# Proteome of human germinal vesicle stage oocytes (1 to 401 of 6025)

Germinal vesicle (GV) oocytes are immature eggs arrested in prophase of the first meiotic division, with an intact nucleus. The material here was collected from assisted reproduction clinics, where such oocytes are discarded because they cannot be fertilized. Each sample was lysed whole and analysed by label-free mass spectrometry.

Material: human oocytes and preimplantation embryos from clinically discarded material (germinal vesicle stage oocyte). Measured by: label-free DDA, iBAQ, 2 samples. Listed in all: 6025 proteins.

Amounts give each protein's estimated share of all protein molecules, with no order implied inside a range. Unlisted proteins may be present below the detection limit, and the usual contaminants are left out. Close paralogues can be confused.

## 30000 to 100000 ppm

| Symbol | Accession | Name |
| --- | --- | --- |
| MVP | Q14764 | Major vault protein |
| PADI6 | Q6TGC4 | Inactive protein-arginine deiminase type-6 |
| RPS27A | P62979 | Ubiquitin-ribosomal protein eS31 fusion protein |
| TCL1A | P56279 | T-cell leukemia/lymphoma protein 1A |
| UCHL1 | P09936 | Ubiquitin carboxyl-terminal hydrolase isozyme L1 |

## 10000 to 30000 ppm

| Gene | Accession | Name |
| --- | --- | --- |
| ACTB | P60709 | Actin, cytoplasmic 1 |
| AKR1B1 | P15121 | Aldo-keto reductase family 1 member B1 |
| EEF1A1/EEF1A1P5 | P68104 | Elongation factor 1-alpha 1 |
| GKAP1 | Q5VSY0 | G kinase-anchoring protein 1 |
| HSP90AA1 | P07900 | Heat shock protein HSP 90-alpha |
| HSPA5 | P11021 | Endoplasmic reticulum chaperone BiP |
| NLRP2 | Q9NX02 | NACHT, LRR and PYD domains-containing protein 2 |
| NLRP5 | P59047 | NACHT, LRR and PYD domains-containing protein 5 |
| OOEP | A6NGQ2 | Oocyte-expressed protein homolog |
| SOD1 | P00441 | Superoxide dismutase [Cu-Zn] |
| TLE6 | Q9H808 | Transducin-like enhancer protein 6 |

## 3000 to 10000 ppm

| Gene | Accession | Description |
| --- | --- | --- |
| ARG2 | P78540 | Arginase-2, mitochondrial |
| ARHGDIA | P52565 | Rho GDP-dissociation inhibitor 1 |
| ASTL | Q6HA08 | Astacin-like metalloendopeptidase |
| BPGM | P07738 | Bisphosphoglycerate mutase |
| C1QBP | Q07021 | Complement component 1 Q subcomponent-binding protein, mitochondrial |
| CALR | P27797 | Calreticulin |
| CRYM | Q14894 | Ketimine reductase mu-crystallin |
| CRYZ | Q08257 | Quinone oxidoreductase |
| DCTN3 | O75935 | Dynactin subunit 3 |
| GAPDH | P04406 | Glyceraldehyde-3-phosphate dehydrogenase |
| GLRX | P35754 | Glutaredoxin-1 |
| GSTM3 | P21266 | Glutathione S-transferase Mu 3 |
| HINT1 | P49773 | Adenosine 5'-monophosphoramidase HINT1 |
| HLA-DOA | P06340 | HLA class II histocompatibility antigen, DO alpha chain |
| HSP90B1 | P14625 | Endoplasmin |
| HSPA8 | P11142 | Heat shock cognate 71 kDa protein |
| HSPB1 | P04792 | Heat shock protein beta-1 |
| HSPD1 | P10809 | 60 kDa heat shock protein, mitochondrial |
| HSPE1 | P61604 | 10 kDa heat shock protein, mitochondrial |
| KHDC3L | Q587J8 | KH domain-containing protein 3 |
| LGALS1 | P09382 | Galectin-1 |
| NLRP11 | P59045 | NACHT, LRR and PYD domains-containing protein 11 |
| NLRP13 | Q86W25 | NACHT, LRR and PYD domains-containing protein 13 |
| NLRP7 | Q8WX94 | NACHT, LRR and PYD domains-containing protein 7 |
| NLRP9 | Q7RTR0 | NACHT, LRR and PYD domains-containing protein 9 |
| NPM2 | Q86SE8 | Nucleoplasmin-2 |
| PARK7 | Q99497 | Parkinson disease protein 7 |
| PDCD5 | O14737 | Programmed cell death protein 5 |
| PDIA3 | P30101 | Protein disulfide-isomerase A3 |
| PDIA4 | P13667 | Protein disulfide-isomerase A4 |
| PEBP1 | P30086 | Phosphatidylethanolamine-binding protein 1 |
| PFN1 | P07737 | Profilin-1 |
| PGD | P52209 | 6-phosphogluconate dehydrogenase, decarboxylating |
| PGK1 | P00558 | Phosphoglycerate kinase 1 |
| PKM | P14618 | Pyruvate kinase PKM |
| PPIA | P62937 | Peptidyl-prolyl cis-trans isomerase A |
| PPIB | P23284 | Peptidyl-prolyl cis-trans isomerase B |
| SMS | P52788 | Spermine synthase |
| TMSB4X | P62328 | Thymosin beta-4 |
| TXNDC17 | Q9BRA2 | Thioredoxin domain-containing protein 17 |
| UBE2D3/UBE2D2 | P61077 | Ubiquitin-conjugating enzyme E2 D3 |
| YBX2 | Q9Y2T7 | Y-box-binding protein 2 |

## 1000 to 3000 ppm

| Gene | Protein id | Name |
| --- | --- | --- |
| ACAT1 | P24752 | Acetyl-CoA acetyltransferase, mitochondrial |
| ACOT13 | Q9NPJ3 | Acyl-coenzyme A thioesterase 13 |
| AHCY | P23526 | Adenosylhomocysteinase |
| ALDOA | P04075 | Fructose-bisphosphate aldolase A |
| ANXA7 | P20073 | Annexin A7 |
| ARF5 | P84085 | ADP-ribosylation factor 5 |
| ATP5F1A | P25705 | ATP synthase F(1) complex subunit alpha, mitochondrial |
| ATP5F1B | P06576 | ATP synthase F(1) complex subunit beta, mitochondrial |
| CALM3/CALM2/CALM1 | P0DP25 | Calmodulin-3 |
| CANX | P27824 | Calnexin |
| CCT2 | P78371 | T-complex protein 1 subunit beta |
| CCT5 | P48643 | T-complex protein 1 subunit epsilon |
| CCT6A | P40227 | T-complex protein 1 subunit zeta |
| CDK5 | Q00535 | Cyclin-dependent kinase 5 |
| CEP112 | Q8N8E3 | Centrosomal protein of 112 kDa |
| CFL1 | P23528 | Cofilin-1 |
| CKB | P12277 | Creatine kinase B-type |
| CLTC | Q00610 | Clathrin heavy chain 1 |
| CSTB | P04080 | Cystatin-B |
| CYB5B | O43169 | Cytochrome b5 type B |
| DLST | P36957 | Dihydrolipoyllysine-residue succinyltransferase component of 2-oxoglutarate dehydrogenase complex, mitochondrial |
| DSTN | P60981 | Destrin |
| DYNLL1/DYNLL2 | P63167 | Dynein light chain 1, cytoplasmic |
| EEF1D | P29692 | Elongation factor 1-delta |
| EIF5A/EIF5AL1/EIF5A2 | P63241 | Eukaryotic translation initiation factor 5A-1 |
| ENO1 | P06733 | Alpha-enolase |
| EZR | P15311 | Ezrin |
| FABP5 | Q01469 | Fatty acid-binding protein 5 |
| FH | P07954 | Fumarate hydratase, mitochondrial |
| FKBP2 | P26885 | Peptidyl-prolyl cis-trans isomerase FKBP2 |
| FTL | P02792 | Ferritin light chain |
| G6PD | P11413 | Glucose-6-phosphate 1-dehydrogenase |
| GDAP1 | Q8TB36 | Ganglioside-induced differentiation-associated protein 1 |
| GDI2 | P50395 | Rab GDP dissociation inhibitor beta |
| GLO1 | Q04760 | Lactoylglutathione lyase |
| GNPDA2 | Q8TDQ7 | Glucosamine-6-phosphate deaminase 2 |
| GOT2 | P00505 | Aspartate aminotransferase, mitochondrial |
| GPI | P06744 | Glucose-6-phosphate isomerase |
| GPX1 | P07203 | Glutathione peroxidase 1 |
| GRHPR | Q9UBQ7 | Glyoxylate reductase/hydroxypyruvate reductase |
| GSTP1 | P09211 | Glutathione S-transferase P |
| GYG1 | P46976 | Glycogenin-1 |
| HSP90AB1 | P08238 | Heat shock protein HSP 90-beta |
| HSPA1B/HSPA1A | P0DMV9 | Heat shock 70 kDa protein 1B |
| HSPA4 | P34932 | Heat shock 70 kDa protein 4 |
| HSPA9 | P38646 | Stress-70 protein, mitochondrial |
| IGF2BP3 | O00425 | Insulin-like growth factor 2 mRNA-binding protein 3 |
| KIAA0319L | Q8IZA0 | Dyslexia-associated protein KIAA0319-like protein |
| LDHAL6A | Q6ZMR3 | L-lactate dehydrogenase A-like 6A |
| MDH1 | P40925 | Malate dehydrogenase, cytoplasmic |
| MDH2 | P40926 | Malate dehydrogenase, mitochondrial |
| NME2 | P22392 | Nucleoside diphosphate kinase B |
| NUDT5 | Q9UKK9 | ADP-sugar pyrophosphatase |
| OAT | P04181 | Ornithine aminotransferase, mitochondrial |
| P4HB | P07237 | Protein disulfide-isomerase |
| PCMT1 | P22061 | Protein-L-isoaspartate(D-aspartate) O-methyltransferase |
| PDIA6 | Q15084 | Protein disulfide-isomerase A6 |
| PLIN3 | O60664 | Perilipin-3 |
| PRDX1 | Q06830 | Peroxiredoxin-1 |
| PRDX2 | P32119 | Peroxiredoxin-2 |
| PRDX3 | P30048 | Thioredoxin-dependent peroxide reductase, mitochondrial |
| PRDX5 | P30044 | Peroxiredoxin-5, mitochondrial |
| RAN | P62826 | GTP-binding nuclear protein Ran |
| SARS2 | Q9NP81 | Serine--tRNA ligase, mitochondrial |
| SKP1 | P63208 | S-phase kinase-associated protein 1 |
| SLC25A5 | P05141 | ADP/ATP translocase 2 |
| SOD2 | P04179 | Superoxide dismutase [Mn], mitochondrial |
| ST13/ST13P4/ST13P5 | P50502 | Hsc70-interacting protein |
| SUGT1 | Q9Y2Z0 | Protein SGT1 homolog |
| TCL1B | O95988 | T-cell leukemia/lymphoma protein 1B |
| TCP1 | P17987 | T-complex protein 1 subunit alpha |
| TOMM34 | Q15785 | Mitochondrial import receptor subunit TOM34 |
| TUBA1B | P68363 | Tubulin alpha-1B chain |
| TUBA4A | P68366 | Tubulin alpha-4A chain |
| TUBB8 | Q3ZCM7 | Tubulin beta-8 chain |
| UCHL3 | P15374 | Ubiquitin carboxyl-terminal hydrolase isozyme L3 |
| UHRF1 | Q96T88 | E3 ubiquitin-protein ligase UHRF1 |
| YBX1 | P67809 | Y-box-binding protein 1 |
| YWHAE | P62258 | 14-3-3 protein epsilon |
| YWHAQ | P27348 | 14-3-3 protein theta |
| YWHAZ | P63104 | 14-3-3 protein zeta/delta |
| ZP3 | P21754 | Zona pellucida sperm-binding protein 3 |

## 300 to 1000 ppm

| Symbol | Accession | Description |
| --- | --- | --- |
| ABHD10 | Q9NUJ1 | Palmitoyl-protein thioesterase ABHD10, mitochondrial |
| ACAA1 | P09110 | 3-ketoacyl-CoA thiolase, peroxisomal |
| ACADM | P11310 | Medium-chain specific acyl-CoA dehydrogenase, mitochondrial |
| ACAT2 | Q9BWD1 | Acetyl-CoA acetyltransferase, cytosolic |
| ACO2 | Q99798 | Aconitate hydratase, mitochondrial |
| ACTC1 | P68032 | Actin, alpha cardiac muscle 1 |
| ACTG1 | P63261 | Actin, cytoplasmic 2 |
| ACTN4 | O43707 | Alpha-actinin-4 |
| ADSL | P30566 | Adenylosuccinate lyase |
| AIDA | Q96BJ3 | Axin interactor, dorsalization-associated protein |
| AIFM1 | O95831 | Apoptosis-inducing factor 1, mitochondrial |
| AK1 | P00568 | Adenylate kinase isoenzyme 1 |
| AK4 | P27144 | Adenylate kinase 4, mitochondrial |
| AKR1A1 | P14550 | Aldo-keto reductase family 1 member A1 |
| ALDH7A1 | P49419 | Alpha-aminoadipic semialdehyde dehydrogenase |
| APEH | P13798 | Acylamino-acid-releasing enzyme |
| ARL2 | P36404 | ADP-ribosylation factor-like protein 2 |
| ARL3 | P36405 | ADP-ribosylation factor-like protein 3 |
| ARPC4 | P59998 | Actin-related protein 2/3 complex subunit 4 |
| ASF1A | Q9Y294 | Histone chaperone ASF1A |
| ASMTL | O95671 | Probable bifunctional dTTP/UTP pyrophosphatase/methyltransferase protein |
| ATAD3A | Q9NVI7 | ATPase family AAA domain-containing protein 3A |
| ATAD3B | Q5T9A4 | ATPase family AAA domain-containing protein 3B |
| ATAD3C | Q5T2N8 | ATPase family AAA domain-containing protein 3C |
| ATOX1 | O00244 | Copper transport protein ATOX1 |
| ATP5F1C | P36542 | ATP synthase F(1) complex subunit gamma, mitochondrial |
| ATP5F1D | P30049 | ATP synthase F(1) complex subunit delta, mitochondrial |
| ATP5PD | O75947 | ATP synthase peripheral stalk subunit d, mitochondrial |
| BANF1 | O75531 | Barrier-to-autointegration factor |
| BCAP31 | P51572 | B-cell receptor-associated protein 31 |
| BCAT2 | O15382 | Branched-chain-amino-acid aminotransferase, mitochondrial |
| CAP1 | Q01518 | Adenylyl cyclase-associated protein 1 |
| CAPZA2 | P47755 | F-actin-capping protein subunit alpha-2 |
| CCDC6 | Q16204 | Coiled-coil domain-containing protein 6 |
| CCNI2 | Q6ZMN8 | Cyclin-I2 |
| CCT3 | P49368 | T-complex protein 1 subunit gamma |
| CCT4 | P50991 | T-complex protein 1 subunit delta |
| CCT7 | Q99832 | T-complex protein 1 subunit eta |
| CCT8 | P50990 | T-complex protein 1 subunit theta |
| CD59 | P13987 | CD59 glycoprotein |
| CLTA | P09496 | Clathrin light chain A |
| CMPK1 | P30085 | UMP-CMP kinase |
| CNDP2 | Q96KP4 | Cytosolic non-specific dipeptidase |
| COPS4 | Q9BT78 | COP9 signalosome complex subunit 4 |
| COPS6 | Q7L5N1 | COP9 signalosome complex subunit 6 |
| COPS7B | Q9H9Q2 | COP9 signalosome complex subunit 7b |
| CS | O75390 | Citrate synthase, mitochondrial |
| CSRP1 | P21291 | Cysteine and glycine-rich protein 1 |
| CYB5R3 | P00387 | NADH-cytochrome b5 reductase 3 |
| DDT/DDTL | P30046 | D-dopachrome decarboxylase |
| DDX6 | P26196 | Probable ATP-dependent RNA helicase DDX6 |
| DLD | P09622 | Dihydrolipoyl dehydrogenase, mitochondrial |
| DNAJB1 | P25685 | DnaJ homolog subfamily B member 1 |
| DNAJB11 | Q9UBS4 | DnaJ homolog subfamily B member 11 |
| DNAJB6 | O75190 | DnaJ homolog subfamily B member 6 |
| DNAJC9 | Q8WXX5 | DnaJ homolog subfamily C member 9 |
| DNM1L | O00429 | Dynamin-1-like protein |
| ECH1 | Q13011 | Delta(3,5)-Delta(2,4)-dienoyl-CoA isomerase, mitochondrial |
| ECHS1 | P30084 | Enoyl-CoA hydratase, mitochondrial |
| ECI2 | O75521 | Enoyl-CoA delta isomerase 2 |
| EEF1B2 | P24534 | Elongation factor 1-beta |
| EEF1G | P26641 | Elongation factor 1-gamma |
| EEF2 | P13639 | Elongation factor 2 |
| EIF1 | P41567 | Eukaryotic translation initiation factor 1 |
| EIF1AX/EIF1AY | P47813 | Eukaryotic translation initiation factor 1A, X-chromosomal |
| EIF4A1 | P60842 | Eukaryotic initiation factor 4A-I |
| EPHX1 | P07099 | Epoxide hydrolase 1 |
| ERP29 | P30040 | Endoplasmic reticulum resident protein 29 |
| ETFA | P13804 | Electron transfer flavoprotein subunit alpha, mitochondrial |
| ETFB | P38117 | Electron transfer flavoprotein subunit beta |
| FAHD2A | Q96GK7 | Oxaloacetate tautomerase FAHD2A, mitochondrial |
| FBXO2 | Q9UK22 | F-box only protein 2 |
| FERMT2 | Q96AC1 | Fermitin family homolog 2 |
| FKBP1A | P62942 | Peptidyl-prolyl cis-trans isomerase FKBP1A |
| FKBP3 | Q00688 | Peptidyl-prolyl cis-trans isomerase FKBP3 |
| FKBP4 | Q02790 | Peptidyl-prolyl cis-trans isomerase FKBP4 |
| FRAT2/FRAT1 | O75474 | GSK-3-binding protein FRAT2 |
| GANAB | Q14697 | Neutral alpha-glucosidase AB |
| GATD3 | P0DPI2 | Glutamine amidotransferase-like class 1 domain-containing protein 3, mitochondrial |
| GDF9 | O60383 | Growth/differentiation factor 9 |
| GDI1 | P31150 | Rab GDP dissociation inhibitor alpha |
| GFUS | Q13630 | GDP-L-fucose synthase |
| GNPDA1 | P46926 | Glucosamine-6-phosphate deaminase 1 |
| GOT1 | P17174 | Aspartate aminotransferase, cytoplasmic |
| GSN | P06396 | Gelsolin |
| GSR | P00390 | Glutathione reductase, mitochondrial |
| H3-3A/H3-4/H3-5 | P84243 | Histone H3.3 |
| H4C1 | P62805 | Histone H4 |
| HADH | Q16836 | Hydroxyacyl-coenzyme A dehydrogenase, mitochondrial |
| HMGB3 | O15347 | High mobility group protein B3 |
| HSD17B10 | Q99714 | 3-hydroxyacyl-CoA dehydrogenase type-2 |
| HYOU1 | Q9Y4L1 | Hypoxia up-regulated protein 1 |
| IARS2 | Q9NSE4 | Isoleucine--tRNA ligase, mitochondrial |
| IDH1 | O75874 | Isocitrate dehydrogenase [NADP] cytoplasmic |
| IDH3A | P50213 | Isocitrate dehydrogenase [NAD] subunit alpha, mitochondrial |
| IDH3B | O43837 | Isocitrate dehydrogenase [NAD] subunit beta, mitochondrial |
| IDH3G | P51553 | Isocitrate dehydrogenase [NAD] subunit gamma, mitochondrial |
| IMMT | Q16891 | MICOS complex subunit MIC60 |
| IMPA1 | P29218 | Inositol monophosphatase 1 |
| IMPDH2 | P12268 | Inosine-5'-monophosphate dehydrogenase 2 |
| KPNB1 | Q14974 | Importin subunit beta-1 |
| LAD1 | O00515 | Ladinin-1 |
| LANCL1 | O43813 | Glutathione S-transferase LANCL1 |
| LRPAP1 | P30533 | Alpha-2-macroglobulin receptor-associated protein |
| LSM1 | O15116 | U6 snRNA-associated Sm-like protein LSm1 |
| LSM14B | Q9BX40 | Protein LSM14 homolog B |
| LSM2 | Q9Y333 | U6 snRNA-associated Sm-like protein LSm2 |
| LSM3 | P62310 | U6 snRNA-associated Sm-like protein LSm3 |
| LSM5 | Q9Y4Y9 | U6 snRNA-associated Sm-like protein LSm5 |
| MACF1 | Q9UPN3 | Microtubule-actin cross-linking factor 1, isoforms 1/2/3/4/5 |
| MAP1S | Q66K74 | Microtubule-associated protein 1S |
| MESD | Q14696 | LRP chaperone MESD |
| METRN | Q9UJH8 | Meteorin |
| METTL16 | Q86W50 | RNA N(6)-adenosine-methyltransferase METTL16 |
| MGST2 | Q99735 | Microsomal glutathione S-transferase 2 |
| MIB1 | Q86YT6 | E3 ubiquitin-protein ligase MIB1 |
| MIF | P14174 | Macrophage migration inhibitory factor |
| MRPL43 | Q8N983 | Large ribosomal subunit protein mL43 |
| MRPS14 | O60783 | Small ribosomal subunit protein uS14m |
| MYCBP | Q99417 | c-Myc-binding protein |
| MYDGF | Q969H8 | Myeloid-derived growth factor |
| NAP1L1 | P55209 | Nucleosome assembly protein 1-like 1 |
| NAP1L4 | Q99733 | Nucleosome assembly protein 1-like 4 |
| NAP1L5 | Q96NT1 | Nucleosome assembly protein 1-like 5 |
| NASP | P49321 | Nuclear autoantigenic sperm protein |
| NEDD8 | Q15843 | Ubiquitin-like protein NEDD8 |
| NIPSNAP3A | Q9UFN0 | Protein NipSnap homolog 3A |
| NLRP4 | Q96MN2 | NACHT, LRR and PYD domains-containing protein 4 |
| NME1 | P15531 | Nucleoside diphosphate kinase A |
| NSF | P46459 | Vesicle-fusing ATPase |
| NSFL1C | Q9UNZ2 | NSFL1 cofactor p47 |
| NUDC | Q9Y266 | Nuclear migration protein nudC |
| OGDH | Q02218 | 2-oxoglutarate dehydrogenase complex component E1 |
| OPA1 | O60313 | Dynamin-like GTPase OPA1, mitochondrial |
| OTUB1 | Q96FW1 | Ubiquitin thioesterase OTUB1 |
| PAFAH1B1 | P43034 | Platelet-activating factor acetylhydrolase IB subunit beta |
| PCBP1 | Q15365 | Poly(rC)-binding protein 1 |
| PDHA1 | P08559 | Pyruvate dehydrogenase E1 component subunit alpha, somatic form, mitochondrial |
| PDHB | P11177 | Pyruvate dehydrogenase E1 component subunit beta, mitochondrial |
| PDPN | Q86YL7 | Podoplanin |
| PDXK | O00764 | Pyridoxal kinase |
| PFN2 | P35080 | Profilin-2 |
| PGAM1 | P18669 | Phosphoglycerate mutase 1 |
| PHB1 | P35232 | Prohibitin 1 |
| PHB2 | Q99623 | Prohibitin-2 |
| PHKB | Q93100 | Phosphorylase b kinase regulatory subunit beta |
| PITRM1 | Q5JRX3 | Presequence protease, mitochondrial |
| PNMA8A | Q86V59 | Paraneoplastic antigen-like protein 8A |
| PPM1F | P49593 | Protein phosphatase 1F |
| PRDX6 | P30041 | Peroxiredoxin-6 |
| PSMD10 | O75832 | 26S proteasome non-ATPase regulatory subunit 10 |
| PTGES3 | Q15185 | Prostaglandin E synthase 3 |
| PTGR1 | Q14914 | Prostaglandin reductase 1 |
| PTPA | Q15257 | Serine/threonine-protein phosphatase 2A activator |
| PTRHD1 | Q6GMV3 | Putative peptidyl-tRNA hydrolase PTRHD1 |
| QDPR | P09417 | Dihydropteridine reductase |
| QSOX1 | O00391 | Sulfhydryl oxidase 1 |
| RAB11B | Q15907 | Ras-related protein Rab-11B |
| RAB1A | P62820 | Ras-related protein Rab-1A |
| RAB2A | P61019 | Ras-related protein Rab-2A |
| RAB5B | P61020 | Ras-related protein Rab-5B |
| RAB6A | P20340 | Ras-related protein Rab-6A |
| RAC1 | P63000 | Ras-related C3 botulinum toxin substrate 1 |
| RALB | P11234 | Ras-related protein Ral-B |
| RCN2 | Q14257 | Reticulocalbin-2 |
| REXO2 | Q9Y3B8 | Oligoribonuclease, mitochondrial |
| RHOA | P61586 | Transforming protein RhoA |
| RMDN3 | Q96TC7 | Regulator of microtubule dynamics protein 3 |
| RNF2 | Q99496 | E3 ubiquitin-protein ligase RING2 |
| RPL13 | P26373 | Large ribosomal subunit protein eL13 |
| RPL14 | P50914 | Large ribosomal subunit protein eL14 |
| RPL18A | Q02543 | Large ribosomal subunit protein eL20 |
| RPL8 | P62917 | Large ribosomal subunit protein uL2 |
| RPLP1 | P05386 | Large ribosomal subunit protein P1 |
| RPLP2 | P05387 | Large ribosomal subunit protein P2 |
| RPS28 | P62857 | Small ribosomal subunit protein eS28 |
| RPS29 | P62273 | Small ribosomal subunit protein uS14 |
| RPS8 | P62241 | Small ribosomal subunit protein eS8 |
| RPSA | P08865 | Small ribosomal subunit protein uS2 |
| SAMM50 | Q9Y512 | Sorting and assembly machinery component 50 homolog |
| SLC25A3 | Q00325 | Solute carrier family 25 member 3 |
| SNX12 | Q9UMY4 | Sorting nexin-12 |
| SPR | P35270 | Sepiapterin reductase |
| SRSF3 | P84103 | Serine/arginine-rich splicing factor 3 |
| STIP1 | P31948 | Stress-induced-phosphoprotein 1 |
| STOML2 | Q9UJZ1 | Stomatin-like protein 2, mitochondrial |
| TALDO1 | P37837 | Transaldolase |
| TBC1D15 | Q8TC07 | TBC1 domain family member 15 |
| TBCB | Q99426 | Tubulin-folding cofactor B |
| TBCD | Q9BTW9 | Tubulin-specific chaperone D |
| TDRKH | Q9Y2W6 | Tudor and KH domain-containing protein |
| TLE7 | A0A1W2PR48 | Transducin-like enhancer protein 7 |
| TOMM20 | Q15388 | Mitochondrial import receptor subunit TOM20 homolog |
| TPI1 | P60174 | Triosephosphate isomerase |
| TPM4 | P67936 | Tropomyosin alpha-4 chain |
| TPT1 | P13693 | Translationally-controlled tumor protein |
| TRAP1 | Q12931 | Heat shock protein 75 kDa, mitochondrial |
| TSN | Q15631 | Translin |
| TTLL12 | Q14166 | Tubulin--tyrosine ligase-like protein 12 |
| TUBB4B | P68371 | Tubulin beta-4B chain |
| TUFM | P49411 | Elongation factor Tu, mitochondrial |
| TXN | P10599 | Thioredoxin |
| TXNDC5 | Q8NBS9 | Thioredoxin domain-containing protein 5 |
| TXNRD1 | Q16881 | Thioredoxin reductase 1, cytoplasmic |
| UBE2L3/UBE2L5 | P68036 | Ubiquitin-conjugating enzyme E2 L3 |
| UBE2N/UBE2NL | P61088 | Ubiquitin-conjugating enzyme E2 N |
| UBE2V2 | Q15819 | Ubiquitin-conjugating enzyme E2 variant 2 |
| UBFD1 | O14562 | Ubiquitin domain-containing protein UBFD1 |
| UGP2 | Q16851 | UTP--glucose-1-phosphate uridylyltransferase |
| UQCR10 | Q9UDW1 | Cytochrome b-c1 complex subunit 9 |
| USP5 | P45974 | Ubiquitin carboxyl-terminal hydrolase 5 |
| VAMP2 | P63027 | Vesicle-associated membrane protein 2 |
| VCP | P55072 | Transitional endoplasmic reticulum ATPase |
| VDAC2 | P45880 | Non-selective voltage-gated ion channel VDAC2 |
| VDAC3 | Q9Y277 | Non-selective voltage-gated ion channel VDAC3 |
| WDFY1 | Q8IWB7 | WD repeat and FYVE domain-containing protein 1 |
| WDR1 | O75083 | WD repeat-containing protein 1 |
| YWHAB | P31946 | 14-3-3 protein beta/alpha |
| YWHAG | P61981 | 14-3-3 protein gamma |
| YWHAH | Q04917 | 14-3-3 protein eta |
| ZP2 | Q05996 | Zona pellucida sperm-binding protein 2 |

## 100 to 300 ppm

| Gene | Accession | Protein name |
| --- | --- | --- |
| ACADVL | P49748 | Very long-chain specific acyl-CoA dehydrogenase, mitochondrial |
| AKR1B10 | O60218 | Aldo-keto reductase family 1 member B10 |
| AKR7A2 | O43488 | Aflatoxin B1 aldehyde reductase member 2 |
| ANXA6 | P08133 | Annexin A6 |
| API5 | Q9BZZ5 | Apoptosis inhibitor 5 |
| ARF1 | P84077 | ADP-ribosylation factor 1 |
| ATP5IF1 | Q9UII2 | ATPase inhibitor, mitochondrial |
| ATP5PF | P18859 | ATP synthase peripheral stalk subunit F6, mitochondrial |
| ATP6V1B2 | P21281 | V-type proton ATPase subunit B, brain isoform |
| B2M | P61769 | Beta-2-microglobulin |
| BOLA2 | Q9H3K6 | BolA-like protein 2 |
| CACYBP | Q9HB71 | Calcyclin-binding protein |
| CAND1 | Q86VP6 | Cullin-associated NEDD8-dissociated protein 1 |
| CDC37 | Q16543 | Hsp90 co-chaperone Cdc37 |
| CSE1L | P55060 | Exportin-2 |
| CYB5A | P00167 | Cytochrome b5 |
| DNAJA1 | P31689 | DnaJ homolog subfamily A member 1 |
| DNAJC13 | O75165 | DnaJ homolog subfamily C member 13 |
| DNAJC3 | Q13217 | DnaJ homolog subfamily C member 3 |
| DYNLRB1 | Q9NP97 | Dynein light chain roadblock-type 1 |
| FIS1 | Q9Y3D6 | Mitochondrial fission 1 protein |
| GABARAPL2 | P60520 | Gamma-aminobutyric acid receptor-associated protein-like 2 |
| HPRT1 | P00492 | Hypoxanthine-guanine phosphoribosyltransferase |
| LCMT1 | Q9UIC8 | Leucine carboxyl methyltransferase 1 |
| MAPRE1 | Q15691 | Microtubule-associated protein RP/EB family member 1 |
| MT-CO3 | P00414 | Cytochrome c oxidase subunit 3 |
| MTPN | P58546 | Myotrophin |
| MYL12A/MYL12B | P19105 | Myosin regulatory light chain 12A |
| RPL21 | P46778 | Large ribosomal subunit protein eL21 |
| RPL22 | P35268 | Large ribosomal subunit protein eL22 |
| RPLP0/RPLP0P6 | P05388 | Large ribosomal subunit protein uL10 |
| RPS14 | P62263 | Small ribosomal subunit protein uS11 |
| RTRAF | Q9Y224 | RNA transcription, translation and transport factor protein |
| SAR1A | Q9NR31 | Small COPII coat GTPase SAR1A |
| SLC25A4 | P12235 | ADP/ATP translocase 1 |
| SSBP1 | Q04837 | Single-stranded DNA-binding protein, mitochondrial |
| TAF5L | O75529 | TAF5-like RNA polymerase II p300/CBP-associated factor-associated factor 65 kDa subunit 5L |
| TECR | Q9NZ01 | Very-long-chain enoyl-CoA reductase |
| UQCRC1 | P31930 | Cytochrome b-c1 complex subunit 1, mitochondrial |
| VDAC1 | P21796 | Non-selective voltage-gated ion channel VDAC1 |

Components of the subcortical maternal complex and cytoplasmic lattice, including PADI6, OOEP, TLE6, NLRP5, NLRP2 and KHDC3L, rank among the most abundant proteins, as do the oocyte-enriched proteins UCHL1 and TCL1A. These are maternal stores that support the first days of embryonic development. Oocytes discarded in the clinic may not represent healthy oocytes of the same stage.